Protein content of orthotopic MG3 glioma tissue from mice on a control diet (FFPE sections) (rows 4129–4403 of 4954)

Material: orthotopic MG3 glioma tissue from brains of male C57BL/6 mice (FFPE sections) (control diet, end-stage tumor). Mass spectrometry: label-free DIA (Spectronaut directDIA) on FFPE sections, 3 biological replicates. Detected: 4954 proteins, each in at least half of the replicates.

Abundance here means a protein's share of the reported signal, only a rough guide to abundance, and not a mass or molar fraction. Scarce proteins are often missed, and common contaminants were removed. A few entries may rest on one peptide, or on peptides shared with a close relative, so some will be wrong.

| Gene name | Name | Share (ppm) | Found in |
| --- | --- | --- | --- |
| Scyl2 | SCY1-like protein 2 | 16 | 3/3 |
| Sos1 | Son of sevenless homolog 1 | 16 | 3/3 |
| Adcyap1r1 | Pituitary adenylate cyclase-activating polypeptide type I receptor | 16 | 3/3 |
| Tyms | Thymidylate synthase | 16 | 3/3 |
| Camk1d | Calcium/calmodulin-dependent protein kinase type 1D | 16 | 3/3 |
| Kctd5 | BTB/POZ domain-containing protein KCTD5 | 16 | 3/3 |
| Pelo | Protein pelota homolog | 16 | 3/3 |
| Sdhd | Succinate dehydrogenase [ubiquinone] cytochrome b small subunit, mitochondrial | 16 | 3/3 |
| Rmdn1 | Regulator of microtubule dynamics protein 1 | 16 | 2/3 |
| Map2k3 | Dual specificity mitogen-activated protein kinase kinase 3 | 16 | 3/3 |
| Yif1a | Protein YIF1A | 16 | 3/3 |
| Ltv1 | Protein LTV1 homolog | 16 | 3/3 |
| Ranbp9 | Ran-binding protein 9 | 15 | 3/3 |
| Ugt8 | 2-hydroxyacylsphingosine 1-beta-galactosyltransferase | 15 | 3/3 |
| Eif4enif1 | Eukaryotic translation initiation factor 4E transporter | 15 | 3/3 |
| Oscp1 | Protein OSCP1 | 15 | 2/3 |
| Daxx | Death domain-associated protein 6 | 15 | 2/3 |
| Bri3bp | BRI3-binding protein | 15 | 3/3 |
| Phc2 | Polyhomeotic-like protein 2 | 15 | 3/3 |
| Tnik | Traf2 and NCK-interacting protein kinase | 15 | 3/3 |
| Atg4b | Cysteine protease ATG4B | 15 | 3/3 |
| Mif4gd | MIF4G domain-containing protein | 15 | 3/3 |
| Rab3gap1 | Rab3 GTPase-activating protein catalytic subunit | 15 | 3/3 |
| Kng1 | Kininogen-1 | 15 | 2/3 |
| Saal1 | Protein SAAL1 | 15 | 3/3 |
| Agap1 | Arf-GAP with GTPase, ANK repeat and PH domain-containing protein 1 | 15 | 3/3 |
| Sntb1 | Beta-1-syntrophin | 15 | 3/3 |
| Vps37b | Vacuolar protein sorting-associated protein 37B | 15 | 3/3 |
| Srek1 | Splicing regulatory glutamine/lysine-rich protein 1 | 15 | 3/3 |
| Tfip11 | Tuftelin-interacting protein 11 | 15 | 3/3 |
| Pigt | GPI-anchor transamidase component PIGT | 15 | 2/3 |
| Acsl4 | Long-chain-fatty-acid--CoA ligase 4 | 15 | 2/3 |
| Cfb | Complement factor B | 15 | 3/3 |
| Urod | Uroporphyrinogen decarboxylase | 15 | 3/3 |
| Agpat5 | 1-acyl-sn-glycerol-3-phosphate acyltransferase epsilon | 15 | 3/3 |
| Cpsf2 | Cleavage and polyadenylation specificity factor subunit 2 | 15 | 3/3 |
| Stambpl1 | AMSH-like protease | 15 | 3/3 |
| Usp4 | Ubiquitin carboxyl-terminal hydrolase 4 | 15 | 3/3 |
| Crbn | Protein cereblon | 15 | 3/3 |
| Stim1 | Stromal interaction molecule 1 | 15 | 3/3 |
| Nrbp1 | Nuclear receptor-binding protein | 15 | 3/3 |
| Zc3hc1 | Zinc finger C3HC-type protein 1 | 15 | 3/3 |
| Kcnip4 | Kv channel-interacting protein 4 | 15 | 3/3 |
| Galnt1 | Polypeptide N-acetylgalactosaminyltransferase 1 | 15 | 3/3 |
| Setd3 | Actin-histidine N-methyltransferase | 15 | 3/3 |
| Cd274 | Programmed cell death 1 ligand 1 | 15 | 3/3 |
| Scgn | Secretagogin | 15 | 2/3 |
| Glmn | Glomulin | 15 | 3/3 |
| Pgbd5 | PiggyBac transposable element-derived protein 5 | 15 | 2/3 |
| Arhgap31 | Rho GTPase-activating protein 31 | 15 | 3/3 |
| Cyp46a1 | Cholesterol 24-hydroxylase | 15 | 2/3 |
| Pias1/Pias2 | E3 SUMO-protein ligase PIAS1 | 15 | 3/3 |
| Adhfe1 | Hydroxyacid-oxoacid transhydrogenase, mitochondrial | 15 | 3/3 |
| Mapk7 | Mitogen-activated protein kinase 7 | 15 | 3/3 |
| Ptgr2 | Prostaglandin reductase 2 | 15 | 3/3 |
| Nufip2 | FMR1-interacting protein NUFIP2 | 15 | 3/3 |
| Utp14a | U3 small nucleolar RNA-associated protein 14 homolog A | 15 | 3/3 |
| Fcgrt | IgG receptor FcRn large subunit p51 | 15 | 2/3 |
| Stn1 | CST complex subunit STN1 | 15 | 3/3 |
| Pxdn | Peroxidasin homolog | 15 | 3/3 |
| Vps13c | Intermembrane lipid transfer protein VPS13C | 15 | 3/3 |
| Trim9 | E3 ubiquitin-protein ligase TRIM9 | 15 | 3/3 |
| Stxbp5l | Syntaxin-binding protein 5-like | 15 | 2/3 |
| Prepl | Prolyl endopeptidase-like | 15 | 3/3 |
| Ndufa1 | NADH dehydrogenase [ubiquinone] 1 alpha subcomplex subunit 1 | 15 | 2/3 |
| Camkk2 | Calcium/calmodulin-dependent protein kinase kinase 2 | 15 | 2/3 |
| Orc4 | Origin recognition complex subunit 4 | 15 | 3/3 |
| Usp19 | Ubiquitin carboxyl-terminal hydrolase 19 | 15 | 3/3 |
| Isoc2a | Isochorismatase domain-containing protein 2A | 15 | 3/3 |
| Bcap29 | B-cell receptor-associated protein 29 | 15 | 2/3 |
| Sars2 | Serine--tRNA ligase, mitochondrial | 14 | 3/3 |
| Cyp3a13 | Cytochrome P450 3A13 | 14 | 2/3 |
| Q8VE95 | UPF0598 protein C8orf82 homolog | 14 | 3/3 |
| Vma22 | Vacuolar ATPase assembly protein VMA22 | 14 | 3/3 |
| Ncapd2 | Condensin complex subunit 1 | 14 | 3/3 |
| Cuedc2 | CUE domain-containing protein 2 | 14 | 3/3 |
| Rnf114 | E3 ubiquitin-protein ligase RNF114 | 14 | 2/3 |
| Stbd1 | Starch-binding domain-containing protein 1 | 14 | 2/3 |
| Phyh | Phytanoyl-CoA dioxygenase, peroxisomal | 14 | 2/3 |
| Inpp5b | Type II inositol 1,4,5-trisphosphate 5-phosphatase | 14 | 3/3 |
| Coa6 | Cytochrome c oxidase assembly factor 6 homolog | 14 | 3/3 |
| Cfap418 | Cilia- and flagella-associated protein 418 | 14 | 3/3 |
| Tmem9b | Transmembrane protein 9B | 14 | 2/3 |
| Klhdc4 | Kelch domain-containing protein 4 | 14 | 2/3 |
| Abcb6 | ATP-binding cassette sub-family B member 6 | 14 | 3/3 |
| Crlf3 | Cytokine receptor-like factor 3 | 14 | 3/3 |
| Thnsl2 | Threonine synthase-like 2 | 14 | 3/3 |
| Timm23 | Mitochondrial import inner membrane translocase subunit Tim23 | 14 | 3/3 |
| Itga9 | Integrin alpha-9 | 14 | 3/3 |
| Sart1 | U4/U6.U5 tri-snRNP-associated protein 1 | 14 | 3/3 |
| Niban1 | Protein Niban 1 | 14 | 3/3 |
| Apbb1 | Amyloid beta precursor protein binding family B member 1 | 14 | 3/3 |
| Tpd52l1 | Tumor protein D53 | 14 | 3/3 |
| Qrich1 | Transcriptional regulator QRICH1 | 14 | 3/3 |
| Ryr2 | Ryanodine receptor 2 | 14 | 3/3 |
| Dnajc2 | DnaJ homolog subfamily C member 2 | 14 | 3/3 |
| Fez1 | Fasciculation and elongation protein zeta-1 | 14 | 3/3 |
| Kif13a | Kinesin-like protein KIF13A | 14 | 3/3 |
| Ankrd13d/Ankrd13a | Ankyrin repeat domain-containing protein 13D | 14 | 3/3 |
| Ces1f | Carboxylesterase 1F | 14 | 2/3 |
| Coq9 | Ubiquinone biosynthesis protein COQ9, mitochondrial | 14 | 3/3 |
| Tacc1 | Transforming acidic coiled-coil-containing protein 1 | 14 | 3/3 |
| Gabbr2 | Gamma-aminobutyric acid type B receptor subunit 2 | 14 | 3/3 |
| Rbm26 | RNA-binding protein 26 | 14 | 3/3 |
| Las1l | Ribosomal biogenesis protein LAS1L | 14 | 3/3 |
| Ppm1l | Protein phosphatase 1L | 14 | 3/3 |
| Brsk1 | Serine/threonine-protein kinase BRSK1 | 14 | 3/3 |
| Scyl1 | N-terminal kinase-like protein | 14 | 3/3 |
| Pgs1 | CDP-diacylglycerol--glycerol-3-phosphate 3-phosphatidyltransferase, mitochondrial | 14 | 3/3 |
| Hikeshi | Protein Hikeshi | 14 | 3/3 |
| Alpl | Alkaline phosphatase, tissue-nonspecific isozyme | 14 | 3/3 |
| Nde1 | Nuclear distribution protein nudE homolog 1 | 14 | 3/3 |
| Casc3 | Protein CASC3 | 14 | 3/3 |
| Esam | Endothelial cell-selective adhesion molecule | 14 | 3/3 |
| Exosc2 | Exosome complex component RRP4 | 14 | 3/3 |
| Dcxr | L-xylulose reductase | 14 | 2/3 |
| Taok2 | Serine/threonine-protein kinase TAO2 | 14 | 3/3 |
| Sez6l2 | Seizure 6-like protein 2 | 14 | 2/3 |
| Rbm15 | RNA-binding protein 15 | 14 | 3/3 |
| Cnot11 | CCR4-NOT transcription complex subunit 11 | 14 | 2/3 |
| Yipf6 | Protein YIPF6 | 14 | 3/3 |
| Anapc1 | Anaphase-promoting complex subunit 1 | 14 | 3/3 |
| Atp11c | Phospholipid-transporting ATPase 11C | 14 | 2/3 |
| Morf4l1 | Mortality factor 4-like protein 1 | 14 | 3/3 |
| Cdkn2b | Cyclin-dependent kinase 4 inhibitor B | 14 | 3/3 |
| Znf593 | Zinc finger protein 593 | 14 | 3/3 |
| Cnksr2 | Connector enhancer of kinase suppressor of ras 2 | 14 | 3/3 |
| Fadd | FAS-associated death domain protein | 14 | 3/3 |
| Micu3 | Calcium uptake protein 3, mitochondrial | 14 | 3/3 |
| Tmtc3 | Protein O-mannosyl-transferase TMTC3 | 14 | 3/3 |
| Ptprf | Receptor-type tyrosine-protein phosphatase F | 14 | 3/3 |
| Cpne5 | Copine-5 | 14 | 3/3 |
| Ppp1r14c | Protein phosphatase 1 regulatory subunit 14C | 14 | 3/3 |
| Hbs1l | HBS1-like protein | 14 | 3/3 |
| Ces1d | Carboxylesterase 1D | 14 | 2/3 |
| Ptprj | Receptor-type tyrosine-protein phosphatase eta | 14 | 3/3 |
| Cobll1 | Cordon-bleu protein-like 1 | 14 | 3/3 |
| Slc9a1 | Sodium/hydrogen exchanger 1 | 14 | 3/3 |
| Apba1 | Amyloid-beta A4 precursor protein-binding family A member 1 | 14 | 3/3 |
| Fbxo3 | F-box only protein 3 | 14 | 3/3 |
| Sh3bp1 | SH3 domain-binding protein 1 | 14 | 3/3 |
| Gys1 | Glycogen [starch] synthase, muscle | 14 | 3/3 |
| Aldh1a2 | Retinal dehydrogenase 2 | 14 | 2/3 |
| Hccs | Holocytochrome c-type synthase | 14 | 3/3 |
| Ube2r2 | Ubiquitin-conjugating enzyme E2 R2 | 14 | 3/3 |
| Mettl13 | eEF1A lysine and N-terminal methyltransferase | 14 | 3/3 |
| Gstm6 | Glutathione S-transferase Mu 6 | 14 | 2/3 |
| Fyb1 | FYN-binding protein 1 | 14 | 3/3 |
| Tbc1d9b | TBC1 domain family member 9B | 14 | 3/3 |
| Cpeb3 | Cytoplasmic polyadenylation element-binding protein 3 | 14 | 3/3 |
| Mavs | Mitochondrial antiviral-signaling protein | 14 | 3/3 |
| Smn1 | Survival motor neuron protein | 14 | 2/3 |
| Ralgapa1 | Ral GTPase-activating protein subunit alpha-1 | 14 | 3/3 |
| Zfand6 | AN1-type zinc finger protein 6 | 13 | 3/3 |
| Toe1 | Target of EGR1 protein 1 | 13 | 3/3 |
| Mgp | Matrix Gla protein | 13 | 2/3 |
| Utp3 | Something about silencing protein 10 | 13 | 3/3 |
| Carm1 | Histone-arginine methyltransferase CARM1 | 13 | 3/3 |
| Extl1 | Exostosin-like 1 | 13 | 3/3 |
| Arhgap21 | Rho GTPase-activating protein 21 | 13 | 3/3 |
| Efnb1 | Ephrin-B1 | 13 | 3/3 |
| Bcr | Breakpoint cluster region protein | 13 | 3/3 |
| Pak3 | Serine/threonine-protein kinase PAK 3 | 13 | 3/3 |
| Ubxn7 | UBX domain-containing protein 7 | 13 | 3/3 |
| Cyp27a1 | Sterol 26-hydroxylase, mitochondrial | 13 | 2/3 |
| Vamp1 | Vesicle-associated membrane protein 1 | 13 | 3/3 |
| Lrrfip1 | Leucine-rich repeat flightless-interacting protein 1 | 13 | 3/3 |
| Ints4 | Integrator complex subunit 4 | 13 | 3/3 |
| Epx | Eosinophil peroxidase | 13 | 2/3 |
| Bod1l | Biorientation of chromosomes in cell division protein 1-like 1 | 13 | 3/3 |
| Hs1bp3 | HCLS1-binding protein 3 | 13 | 3/3 |
| Zfand2b | AN1-type zinc finger protein 2B | 13 | 3/3 |
| Myo1f | Unconventional myosin-If | 13 | 3/3 |
| Iba57 | Iron-sulfur cluster assembly factor IBA57, mitochondrial | 13 | 3/3 |
| Nit1 | Deaminated glutathione amidase | 13 | 3/3 |
| Acvr1b/Tgfbr1/Acvr1c | Activin receptor type-1B | 13 | 2/3 |
| Cdh10 | Cadherin-10 | 13 | 3/3 |
| Nell2 | Protein kinase C-binding protein NELL2 | 13 | 3/3 |
| Abhd2 | Monoacylglycerol lipase ABHD2 | 13 | 3/3 |
| Znf638 | Zinc finger protein 638 | 13 | 3/3 |
| Pcdha4/Pcdhga4 | Protocadherin alpha-4 | 13 | 3/3 |
| Pam16 | Mitochondrial import inner membrane translocase subunit TIM16 | 13 | 3/3 |
| Slc7a14 | Solute carrier family 7 member 14 | 13 | 3/3 |
| Ahi1 | Jouberin | 13 | 3/3 |
| Rtn4ip1 | NAD(P)H oxidoreductase RTN4IP1, mitochondrial | 13 | 2/3 |
| Cyp2c50 | Cytochrome P450 2C50 | 13 | 2/3 |
| Ttc39c | Tetratricopeptide repeat protein 39C | 13 | 2/3 |
| Nudt7 | Peroxisomal coenzyme A diphosphatase NUDT7 | 13 | 3/3 |
| mt-Co3 | Cytochrome c oxidase subunit 3 | 13 | 3/3 |
| Chst2 | Carbohydrate sulfotransferase 2 | 13 | 3/3 |
| Rufy1 | RUN and FYVE domain-containing protein 1 | 13 | 3/3 |
| Apoa2 | Apolipoprotein A-II | 13 | 3/3 |
| Fam210b | Protein FAM210B, mitochondrial | 13 | 3/3 |
| Fmnl2 | Formin-like protein 2 | 13 | 3/3 |
| Arsa | Arylsulfatase A | 13 | 3/3 |
| Cd180 | CD180 antigen | 13 | 3/3 |
| Lyar | Cell growth-regulating nucleolar protein | 13 | 3/3 |
| As3mt | Arsenite methyltransferase | 13 | 2/3 |
| B4galt7 | Beta-1,4-galactosyltransferase 7 | 13 | 3/3 |
| Ccnd3 | G1/S-specific cyclin-D3 | 13 | 3/3 |
| Arhgap23 | Rho GTPase-activating protein 23 | 13 | 2/3 |
| Ndufaf3 | NADH dehydrogenase [ubiquinone] 1 alpha subcomplex assembly factor 3 | 13 | 3/3 |
| P06330 | Ig heavy chain V region AC38 205.12 | 13 | 3/3 |
| Atpaf2 | ATP synthase mitochondrial F1 complex assembly factor 2 | 13 | 3/3 |
| Ppp3cc | Serine/threonine-protein phosphatase 2B catalytic subunit gamma isoform | 13 | 3/3 |
| Golga5 | Golgin subfamily A member 5 | 13 | 3/3 |
| Polr2i | DNA-directed RNA polymerase II subunit RPB9 | 13 | 3/3 |
| Gemin5 | Gem-associated protein 5 | 13 | 3/3 |
| L3hypdh | Trans-L-3-hydroxyproline dehydratase | 13 | 3/3 |
| Nelfa | Negative elongation factor A | 13 | 3/3 |
| Slc35f1 | Solute carrier family 35 member F1 | 12 | 3/3 |
| Clpx | ATP-dependent clpX-like chaperone, mitochondrial | 12 | 3/3 |
| Cdh6 | Cadherin-6 | 12 | 3/3 |
| Aldh16a1 | Aldehyde dehydrogenase family 16 member A1 | 12 | 3/3 |
| Cxadr | Coxsackievirus and adenovirus receptor homolog | 12 | 2/3 |
| Mfsd2a | Sodium-dependent lysophosphatidylcholine symporter 1 | 12 | 3/3 |
| Myo1g | Unconventional myosin-Ig | 12 | 3/3 |
| Hcls1 | Hematopoietic lineage cell-specific protein | 12 | 3/3 |
| Mvk | Mevalonate kinase | 12 | 3/3 |
| Tp53rkb | EKC/KEOPS complex subunit Tp53rkb | 12 | 3/3 |
| Cntn2 | Contactin-2 | 12 | 2/3 |
| Cyld | Ubiquitin carboxyl-terminal hydrolase CYLD | 12 | 3/3 |
| Glt8d1 | Glycosyltransferase 8 domain-containing protein 1 | 12 | 3/3 |
| Hapln4 | Hyaluronan and proteoglycan link protein 4 | 12 | 3/3 |
| Islr2 | Immunoglobulin superfamily containing leucine-rich repeat protein 2 | 12 | 3/3 |
| Acss1 | Acetyl-coenzyme A synthetase 2-like, mitochondrial | 12 | 3/3 |
| Gigyf2 | GRB10-interacting GYF protein 2 | 12 | 3/3 |
| Naaa | N-acylethanolamine-hydrolyzing acid amidase | 12 | 2/3 |
| Ostm1 | Osteopetrosis-associated transmembrane protein 1 | 12 | 2/3 |
| Sh3pxd2b | SH3 and PX domain-containing protein 2B | 12 | 3/3 |
| Tbl1xr1 | F-box-like/WD repeat-containing protein TBL1XR1 | 12 | 3/3 |
| Smpd3 | Sphingomyelin phosphodiesterase 3 | 12 | 3/3 |
| Brinp3/Brinp2 | BMP/retinoic acid-inducible neural-specific protein 3 | 12 | 3/3 |
| Htatsf1 | 17S U2 SnRNP complex component HTATSF1 | 12 | 3/3 |
| Wtap | Pre-mRNA-splicing regulator WTAP | 12 | 3/3 |
| Fnbp1l | Formin-binding protein 1-like | 12 | 2/3 |
| Pno1 | RNA-binding protein PNO1 | 12 | 3/3 |
| Mrpl24 | Large ribosomal subunit protein uL24m | 12 | 3/3 |
| Pick1 | PRKCA-binding protein | 12 | 3/3 |
| Emb | Embigin | 12 | 3/3 |
| Trmt5 | tRNA (guanine(37)-N(1))-methyltransferase | 12 | 2/3 |
| Tmod1 | Tropomodulin-1 | 12 | 3/3 |
| Trabd | TraB domain-containing protein | 12 | 3/3 |
| Necab1 | N-terminal EF-hand calcium-binding protein 1 | 12 | 3/3 |
| Aox1 | Aldehyde oxidase 1 | 12 | 3/3 |
| Lnpep | Leucyl-cystinyl aminopeptidase | 12 | 3/3 |
| Otud4 | OTU domain-containing protein 4 | 12 | 3/3 |
| Plxna1 | Plexin-A1 | 12 | 3/3 |
| Esyt2 | Extended synaptotagmin-2 | 12 | 3/3 |
| Whr1 | Winged helix repair factor 1 | 12 | 3/3 |
| Cacnb3 | Voltage-dependent L-type calcium channel subunit beta-3 | 12 | 3/3 |
| Iap | IgE-binding protein | 12 | 3/3 |
| Sun1 | SUN domain-containing protein 1 | 12 | 3/3 |
| Tnfaip8 | Tumor necrosis factor alpha-induced protein 8 | 12 | 3/3 |
| Ndufaf5 | Arginine-hydroxylase NDUFAF5, mitochondrial | 12 | 3/3 |
| Ints5 | Integrator complex subunit 5 | 12 | 3/3 |
| Naprt | Nicotinate phosphoribosyltransferase | 12 | 2/3 |
| Fam114a1 | Protein Noxp20 | 12 | 3/3 |
| Prkab2 | 5'-AMP-activated protein kinase subunit beta-2 | 12 | 3/3 |
| Pcnx3 | Pecanex-like protein 3 | 12 | 2/3 |
| Coq8a | Atypical kinase COQ8A, mitochondrial | 12 | 2/3 |
| Asap1 | Arf-GAP with SH3 domain, ANK repeat and PH domain-containing protein 1 | 12 | 3/3 |
| Dlgap3 | Disks large-associated protein 3 | 12 | 2/3 |
| Ncapg2 | Condensin-2 complex subunit G2 | 12 | 3/3 |
| Homer3 | Homer protein homolog 3 | 12 | 3/3 |
| Dolk | Dolichol kinase | 12 | 3/3 |
| Fbxo41 | F-box only protein 41 | 12 | 3/3 |
| Fcgr2/Fcgr3 | Low affinity immunoglobulin gamma Fc region receptor II | 12 | 2/3 |
| Gatc | Glutamyl-tRNA(Gln) amidotransferase subunit C, mitochondrial | 12 | 2/3 |
| Plppr2 | Phospholipid phosphatase-related protein type 2 | 12 | 3/3 |
| Acot8 | Acyl-coenzyme A thioesterase 8 | 12 | 3/3 |
| Serpinf1 | Pigment epithelium-derived factor | 12 | 3/3 |
| Abcb11 | Bile salt export pump | 12 | 3/3 |
| Slc25a25 | Mitochondrial adenyl nucleotide antiporter SLC25A25 | 12 | 3/3 |
| Nanp | N-acylneuraminate-9-phosphatase | 12 | 3/3 |